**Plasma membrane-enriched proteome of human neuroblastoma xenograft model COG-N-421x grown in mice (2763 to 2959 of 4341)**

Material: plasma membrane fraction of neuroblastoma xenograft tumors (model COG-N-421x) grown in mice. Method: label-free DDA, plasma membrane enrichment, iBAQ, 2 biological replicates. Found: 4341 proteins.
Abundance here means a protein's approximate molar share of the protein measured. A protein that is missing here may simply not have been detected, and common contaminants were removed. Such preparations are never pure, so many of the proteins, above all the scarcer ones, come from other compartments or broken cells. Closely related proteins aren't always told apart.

| Rank | Symbol | Description | Abundance (ppm) | Detected in |
| --- | --- | --- | --- | --- |
| 2763 | TCERG1 | Transcription elongation regulator 1 | 9.4 | 2/2 |
| 2764 | PIP4K2A | Phosphatidylinositol 5-phosphate 4-kinase type-2 alpha | 9.4 | 1/2 |
| 2765 | CUL1 | Cullin-1 | 9.4 | 2/2 |
| 2766 | ST6GAL1 | Beta-galactoside alpha-2,6-sialyltransferase 1 | 9.4 | 2/2 |
| 2767 | PPP1CA | Serine/threonine-protein phosphatase PP1-alpha catalytic subunit | 9.3 | 1/2 |
| 2768 | FKBP14 | Peptidyl-prolyl cis-trans isomerase FKBP14 | 9.3 | 2/2 |
| 2769 | OSBP | Oxysterol-binding protein 1 | 9.3 | 2/2 |
| 2770 | EIF2AK2 | Interferon-induced, double-stranded RNA-activated protein kinase | 9.3 | 2/2 |
| 2771 | FAM210A | Protein FAM210A | 9.3 | 2/2 |
| 2772 | NELFE | Negative elongation factor E | 9.3 | 2/2 |
| 2773 | SLC66A2 | Solute carrier family 66 member 2 | 9.3 | 2/2 |
| 2774 | RUNDC3A | RUN domain-containing protein 3A | 9.3 | 2/2 |
| 2775 | KCTD16 | BTB/POZ domain-containing protein KCTD16 | 9.3 | 2/2 |
| 2776 | CUX1 | Protein CASP | 9.3 | 2/2 |
| 2777 | KCMF1 | E3 ubiquitin-protein ligase KCMF1 | 9.2 | 2/2 |
| 2778 | RAB23 | Ras-related protein Rab-23 | 9.2 | 1/2 |
| 2779 | ADGRB3 | Adhesion G protein-coupled receptor B3 | 9.2 | 2/2 |
| 2780 | SLC23A2 | Solute carrier family 23 member 2 | 9.2 | 2/2 |
| 2781 | TCEA1 | Transcription elongation factor A protein 1 | 9.2 | 2/2 |
| 2782 | ITGB1BP1 | Integrin beta-1-binding protein 1 | 9.2 | 1/2 |
| 2783 | MRPS23 | Small ribosomal subunit protein mS23 | 9.2 | 1/2 |
| 2784 | MRPL58 | Large ribosomal subunit protein mL62 | 9.2 | 1/2 |
| 2785 | MAGT1 | Dolichyl-diphosphooligosaccharide--protein glycosyltransferase subunit MAGT1 | 9.2 | 1/2 |
| 2786 | SAR1B | Small COPII coat GTPase SAR1B | 9.1 | 1/2 |
| 2787 | ELP2 | Elongator complex protein 2 | 9.1 | 2/2 |
| 2788 | CNOT3 | CCR4-NOT transcription complex subunit 3 | 9.1 | 2/2 |
| 2789 | SPART | Spartin | 9.1 | 2/2 |
| 2790 | ANKRD46 | Ankyrin repeat domain-containing protein 46 | 9.1 | 2/2 |
| 2791 | PWP2 | Periodic tryptophan protein 2 homolog | 9.1 | 2/2 |
| 2792 | B4GALNT1 | Beta-1,4 N-acetylgalactosaminyltransferase 1 | 9.1 | 1/2 |
| 2793 | ALG10B/ALG10 | Dol-P-Glc:Glc(2)Man(9)GlcNAc(2)-PP-Dol alpha-1,2-glucosyltransferase | 9 | 1/2 |
| 2794 | CDC42EP4 | Cdc42 effector protein 4 | 9 | 2/2 |
| 2795 | MPP2 | MAGUK p55 subfamily member 2 | 9 | 2/2 |
| 2796 | FAM171A1 | Protein FAM171A1 | 9 | 2/2 |
| 2797 | TBCC | Tubulin-specific chaperone C | 9 | 2/2 |
| 2798 | POU2F1 | POU domain, class 2, transcription factor 1 | 9 | 2/2 |
| 2799 | CCNYL1 | Cyclin-Y-like protein 1 | 9 | 2/2 |
| 2800 | TUBB1 | Tubulin beta-1 chain | 9 | 1/2 |
| 2801 | METAP2 | Methionine aminopeptidase 2 | 9 | 2/2 |
| 2802 | NUDT2 | Bis(5'-nucleosyl)-tetraphosphatase [asymmetrical] | 8.9 | 2/2 |
| 2803 | C4A/C4B | Complement C4-A | 8.9 | 2/2 |
| 2804 | BYSL | Bystin | 8.9 | 2/2 |
| 2805 | PPM1L | Protein phosphatase 1L | 8.9 | 2/2 |
| 2806 | MCRIP1 | Mapk-regulated corepressor-interacting protein 1 | 8.9 | 1/2 |
| 2807 | BCAR1 | Breast cancer anti-estrogen resistance protein 1 | 8.9 | 1/2 |
| 2808 | ADAM9 | Disintegrin and metalloproteinase domain-containing protein 9 | 8.9 | 2/2 |
| 2809 | TXNDC15 | Thioredoxin domain-containing protein 15 | 8.9 | 2/2 |
| 2810 | STXBP5L | Syntaxin-binding protein 5-like | 8.9 | 2/2 |
| 2811 | SCPEP1 | Retinoid-inducible serine carboxypeptidase | 8.9 | 2/2 |
| 2812 | DGAT1 | Diacylglycerol O-acyltransferase 1 | 8.9 | 1/2 |
| 2813 | RING1 | E3 ubiquitin-protein ligase RING1 | 8.9 | 2/2 |
| 2814 | LSM14B | Protein LSM14 homolog B | 8.9 | 2/2 |
| 2815 | MTHFD2 | Bifunctional methylenetetrahydrofolate dehydrogenase/cyclohydrolase, mitochondrial | 8.8 | 2/2 |
| 2816 | CERS4 | Ceramide synthase 4 | 8.8 | 2/2 |
| 2817 | GSTT2B/GSTT2 | Glutathione S-transferase theta-2B | 8.8 | 1/2 |
| 2818 | SLC41A3 | Solute carrier family 41 member 3 | 8.8 | 2/2 |
| 2819 | MRPL10 | Large ribosomal subunit protein uL10m | 8.8 | 2/2 |
| 2820 | NLN | Neurolysin, mitochondrial | 8.8 | 2/2 |
| 2821 | UBE2L6 | Ubiquitin/ISG15-conjugating enzyme E2 L6 | 8.8 | 2/2 |
| 2822 | ADAR | Double-stranded RNA-specific adenosine deaminase | 8.8 | 2/2 |
| 2823 | ITGB2 | Integrin beta-2 | 8.8 | 2/2 |
| 2824 | BABAM1 | BRISC and BRCA1-A complex member 1 | 8.8 | 2/2 |
| 2825 | EHD4 | EH domain-containing protein 4 | 8.7 | 2/2 |
| 2826 | SLC12A6 | Solute carrier family 12 member 6 | 8.7 | 2/2 |
| 2827 | MRPS9 | Small ribosomal subunit protein uS9m | 8.7 | 1/2 |
| 2828 | TRIAP1 | TP53-regulated inhibitor of apoptosis 1 | 8.7 | 1/2 |
| 2829 | WDR3 | WD repeat-containing protein 3 | 8.6 | 2/2 |
| 2830 | PDCL | Phosducin-like protein | 8.6 | 2/2 |
| 2831 | ETFA | Electron transfer flavoprotein subunit alpha, mitochondrial | 8.6 | 2/2 |
| 2832 | ANKLE2 | Ankyrin repeat and LEM domain-containing protein 2 | 8.6 | 2/2 |
| 2833 | EXD2 | Exonuclease 3'-5' domain-containing protein 2 | 8.6 | 2/2 |
| 2834 | ABHD10 | Palmitoyl-protein thioesterase ABHD10, mitochondrial | 8.6 | 2/2 |
| 2835 | CSTF1 | Cleavage stimulation factor subunit 1 | 8.5 | 2/2 |
| 2836 | SLCO3A1 | Solute carrier organic anion transporter family member 3A1 | 8.5 | 1/2 |
| 2837 | XPNPEP3 | Xaa-Pro aminopeptidase 3 | 8.5 | 1/2 |
| 2838 | CDK2 | Cyclin-dependent kinase 2 | 8.5 | 2/2 |
| 2839 | DIAPH1 | Protein diaphanous homolog 1 | 8.5 | 2/2 |
| 2840 | ACOX1 | Peroxisomal acyl-coenzyme A oxidase 1 | 8.5 | 2/2 |
| 2841 | NOL3 | Nucleolar protein 3 | 8.5 | 1/2 |
| 2842 | PDE2A | cGMP-dependent 3',5'-cyclic phosphodiesterase | 8.5 | 2/2 |
| 2843 | PRKAR2A | cAMP-dependent protein kinase type II-alpha regulatory subunit | 8.5 | 2/2 |
| 2844 | YARS1 | Tyrosine--tRNA ligase, cytoplasmic | 8.4 | 2/2 |
| 2845 | TOMM34 | Mitochondrial import receptor subunit TOM34 | 8.4 | 2/2 |
| 2846 | PPME1 | Protein phosphatase methylesterase 1 | 8.4 | 1/2 |
| 2847 | GCDH | Glutaryl-CoA dehydrogenase, mitochondrial | 8.4 | 1/2 |
| 2848 | PKN2 | Serine/threonine-protein kinase N2 | 8.4 | 2/2 |
| 2849 | SLC44A2 | Choline transporter-like protein 2 | 8.4 | 1/2 |
| 2850 | HDDC2 | 5'-deoxynucleotidase HDDC2 | 8.4 | 2/2 |
| 2851 | NOVA2 | RNA-binding protein Nova-2 | 8.4 | 2/2 |
| 2852 | MRPL14 | Large ribosomal subunit protein uL14m | 8.4 | 1/2 |
| 2853 | GMFB | Glia maturation factor beta | 8.4 | 1/2 |
| 2854 | POMK | Protein O-mannose kinase | 8.4 | 2/2 |
| 2855 | WASF1 | Actin-binding protein WASF1 | 8.3 | 1/2 |
| 2856 | PTPRN | Receptor-type tyrosine-protein phosphatase-like N | 8.3 | 2/2 |
| 2857 | DECR1 | 2,4-dienoyl-CoA reductase [(3E)-enoyl-CoA-producing], mitochondrial | 8.3 | 1/2 |
| 2858 | TXNIP | Thioredoxin-interacting protein | 8.3 | 2/2 |
| 2859 | MAPK8 | Mitogen-activated protein kinase 8 | 8.3 | 2/2 |
| 2860 | SHOC2 | Leucine-rich repeat protein SHOC-2 | 8.3 | 2/2 |
| 2861 | RNF7 | RING-box protein 2 | 8.3 | 1/2 |
| 2862 | SEC61A2 | Protein transport protein Sec61 subunit alpha isoform 2 | 8.3 | 1/2 |
| 2863 | CEMIP2 | Cell surface hyaluronidase CEMIP2 | 8.2 | 2/2 |
| 2864 | G3BP2 | Ras GTPase-activating protein-binding protein 2 | 8.2 | 2/2 |
| 2865 | GPHN | Gephyrin | 8.2 | 2/2 |
| 2866 | UBR4 | E3 ubiquitin-protein ligase UBR4 | 8.2 | 2/2 |
| 2867 | ASPSCR1 | Tether containing UBX domain for GLUT4 | 8.2 | 2/2 |
| 2868 | SLC2A8 | Solute carrier family 2, facilitated glucose transporter member 8 | 8.2 | 2/2 |
| 2869 | GEMIN2 | Gem-associated protein 2 | 8.2 | 2/2 |
| 2870 | RHOJ | Rho-related GTP-binding protein RhoJ | 8.1 | 2/2 |
| 2871 | ERBIN | Erbin | 8.1 | 2/2 |
| 2872 | SLC36A1 | Proton-coupled amino acid transporter 1 | 8.1 | 2/2 |
| 2873 | AKR7A2/AKR7L | Aflatoxin B1 aldehyde reductase member 2 | 8.1 | 2/2 |
| 2874 | MRPS27 | Small ribosomal subunit protein mS27 | 8.1 | 2/2 |
| 2875 | MRPL48 | Large ribosomal subunit protein mL48 | 8.1 | 1/2 |
| 2876 | ANXA11 | Annexin A11 | 8.1 | 2/2 |
| 2877 | GNB3 | Guanine nucleotide-binding protein G(I)/G(S)/G(T) subunit beta-3 | 8.1 | 1/2 |
| 2878 | ITGA2 | Integrin alpha-2 | 8.1 | 2/2 |
| 2879 | PPP5C | Serine/threonine-protein phosphatase 5 | 8.1 | 2/2 |
| 2880 | POLR2E | DNA-directed RNA polymerases I, II, and III subunit RPABC1 | 8 | 1/2 |
| 2881 | SEC31A | Protein transport protein Sec31A | 8 | 2/2 |
| 2882 | EPHA7 | Ephrin type-A receptor 7 | 8 | 2/2 |
| 2883 | CHRNB2 | Neuronal acetylcholine receptor subunit beta-2 | 8 | 2/2 |
| 2884 | GNL1 | Guanine nucleotide-binding protein-like 1 | 8 | 2/2 |
| 2885 | PLBD2 | Putative phospholipase B-like 2 | 8 | 2/2 |
| 2886 | UQCC3 | Ubiquinol-cytochrome-c reductase complex assembly factor 3 | 7.9 | 1/2 |
| 2887 | UBA52/UBB/UBC | Ubiquitin-ribosomal protein eL40 fusion protein | 7.9 | 1/2 |
| 2888 | IFT27 | Intraflagellar transport protein 27 homolog | 7.9 | 2/2 |
| 2889 | GM2A | Ganglioside GM2 activator | 7.9 | 1/2 |
| 2890 | AKAP8 | A-kinase anchor protein 8 | 7.9 | 2/2 |
| 2891 | BDH1 | D-beta-hydroxybutyrate dehydrogenase, mitochondrial | 7.9 | 2/2 |
| 2892 | CFDP1 | Craniofacial development protein 1 | 7.9 | 2/2 |
| 2893 | TCEAL5 | Transcription elongation factor A protein-like 5 | 7.9 | 1/2 |
| 2894 | HIP1 | Huntingtin-interacting protein 1 | 7.9 | 2/2 |
| 2895 | USP39 | Ubiquitin carboxyl-terminal hydrolase 39 | 7.9 | 2/2 |
| 2896 | G6PD | Glucose-6-phosphate 1-dehydrogenase | 7.8 | 2/2 |
| 2897 | BABAM2 | BRISC and BRCA1-A complex member 2 | 7.8 | 1/2 |
| 2898 | EPN1 | Epsin-1 | 7.8 | 1/2 |
| 2899 | TBRG4 | FAST kinase domain-containing protein 4 | 7.8 | 2/2 |
| 2900 | ISOC2 | Isochorismatase domain-containing protein 2 | 7.8 | 2/2 |
| 2901 | CLVS2 | Clavesin-2 | 7.8 | 1/2 |
| 2902 | FUBP3 | Far upstream element-binding protein 3 | 7.8 | 2/2 |
| 2903 | GRN | Progranulin | 7.7 | 2/2 |
| 2904 | RNF126 | E3 ubiquitin-protein ligase RNF126 | 7.7 | 1/2 |
| 2905 | TRAM1 | Translocating chain-associated membrane protein 1 | 7.7 | 1/2 |
| 2906 | DNM1 | Dynamin-1 | 7.7 | 2/2 |
| 2907 | GNL3 | Guanine nucleotide-binding protein-like 3 | 7.7 | 2/2 |
| 2908 | TMEM151B | Transmembrane protein 151B | 7.7 | 2/2 |
| 2909 | SLC7A14 | Solute carrier family 7 member 14 | 7.7 | 2/2 |
| 2910 | POLE4 | DNA polymerase epsilon subunit 4 | 7.7 | 1/2 |
| 2911 | UNC5A | Netrin receptor UNC5A | 7.7 | 2/2 |
| 2912 | SLC12A4 | Solute carrier family 12 member 4 | 7.7 | 2/2 |
| 2913 | MYH14 | Myosin-14 | 7.7 | 1/2 |
| 2914 | EPS15L1 | Epidermal growth factor receptor substrate 15-like 1 | 7.7 | 2/2 |
| 2915 | TRIM33 | E3 ubiquitin-protein ligase TRIM33 | 7.7 | 1/2 |
| 2916 | HID1 | Protein HID1 | 7.7 | 2/2 |
| 2917 | CBX1 | Chromobox protein homolog 1 | 7.7 | 1/2 |
| 2918 | ELP1 | Elongator complex protein 1 | 7.7 | 2/2 |
| 2919 | DNAJC30 | DnaJ homolog subfamily C member 30, mitochondrial | 7.7 | 1/2 |
| 2920 | FAM118B | Protein FAM118B | 7.7 | 1/2 |
| 2921 | TOX4 | TOX high mobility group box family member 4 | 7.6 | 2/2 |
| 2922 | TBC1D23 | TBC1 domain family member 23 | 7.6 | 1/2 |
| 2923 | NOL9 | Polynucleotide 5'-hydroxyl-kinase NOL9 | 7.6 | 2/2 |
| 2924 | TJP1 | Tight junction protein 1 | 7.6 | 2/2 |
| 2925 | PPP6C | Serine/threonine-protein phosphatase 6 catalytic subunit | 7.6 | 2/2 |
| 2926 | SEC24B | Protein transport protein Sec24B | 7.6 | 2/2 |
| 2927 | GTF3C4 | General transcription factor 3C polypeptide 4 | 7.6 | 2/2 |
| 2928 | CLN8 | Protein CLN8 | 7.6 | 1/2 |
| 2929 | CCZ1/CCZ1B | Vacuolar fusion protein CCZ1 homolog | 7.6 | 2/2 |
| 2930 | USP22 | Ubiquitin carboxyl-terminal hydrolase 22 | 7.6 | 2/2 |
| 2931 | BMPR2 | Bone morphogenetic protein receptor type-2 | 7.6 | 2/2 |
| 2932 | MEGF9 | Multiple epidermal growth factor-like domains protein 9 | 7.6 | 2/2 |
| 2933 | FAM8A1 | Protein FAM8A1 | 7.6 | 1/2 |
| 2934 | IGBP1 | Immunoglobulin-binding protein 1 | 7.6 | 2/2 |
| 2935 | PLS1 | Plastin-1 | 7.5 | 2/2 |
| 2936 | FAS | Tumor necrosis factor receptor superfamily member 6 | 7.5 | 1/2 |
| 2937 | GSS | Glutathione synthetase | 7.5 | 1/2 |
| 2938 | SPG21 | Maspardin | 7.5 | 2/2 |
| 2939 | MAN2B1 | Lysosomal alpha-mannosidase | 7.5 | 2/2 |
| 2940 | TNPO2 | Transportin-2 | 7.5 | 2/2 |
| 2941 | GALNT6 | Polypeptide N-acetylgalactosaminyltransferase 6 | 7.5 | 2/2 |
| 2942 | IPO8 | Importin-8 | 7.5 | 2/2 |
| 2943 | NUDCD2 | NudC domain-containing protein 2 | 7.4 | 1/2 |
| 2944 | DPY19L1 | Protein C-mannosyl-transferase DPY19L1 | 7.4 | 2/2 |
| 2945 | PLTP | Phospholipid transfer protein | 7.4 | 2/2 |
| 2946 | CCDC88A | Girdin | 7.4 | 2/2 |
| 2947 | TUBGCP4 | Gamma-tubulin complex component 4 | 7.3 | 2/2 |
| 2948 | MICU1 | Calcium uptake protein 1, mitochondrial | 7.3 | 2/2 |
| 2949 | CD93 | Complement component C1q receptor | 7.3 | 1/2 |
| 2950 | GADD45GIP1 | Large ribosomal subunit protein mL64 | 7.3 | 1/2 |
| 2951 | UNC45A | Protein unc-45 homolog A | 7.3 | 2/2 |
| 2952 | SYAP1 | Synapse-associated protein 1 | 7.3 | 2/2 |
| 2953 | AGPAT5 | 1-acyl-sn-glycerol-3-phosphate acyltransferase epsilon | 7.3 | 2/2 |
| 2954 | DESI2 | Deubiquitinase DESI2 | 7.3 | 1/2 |
| 2955 | AK4 | Adenylate kinase 4, mitochondrial | 7.3 | 2/2 |
| 2956 | TAPT1 | Transmembrane anterior posterior transformation protein 1 homolog | 7.3 | 2/2 |
| 2957 | AKT1 | RAC-alpha serine/threonine-protein kinase | 7.3 | 2/2 |
| 2958 | EDC3 | Enhancer of mRNA-decapping protein 3 | 7.3 | 1/2 |
| 2959 | FN1 | Fibronectin | 7.3 | 2/2 |